== LOC101257242 (Ketol-acid reductoisomerase, chloroplastic), Solanum lycopersicum [A0A3Q7JST6] ==

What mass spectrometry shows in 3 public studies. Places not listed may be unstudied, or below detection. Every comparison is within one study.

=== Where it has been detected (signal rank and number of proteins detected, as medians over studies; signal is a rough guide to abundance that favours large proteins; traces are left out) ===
  stamen; #670 of 2100 (1 study)
  leaf; #1100 of 2100 (1 study)

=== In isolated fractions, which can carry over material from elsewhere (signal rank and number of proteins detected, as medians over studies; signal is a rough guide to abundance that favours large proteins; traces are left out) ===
  phloem exudate; #290 of 1900 (1 study)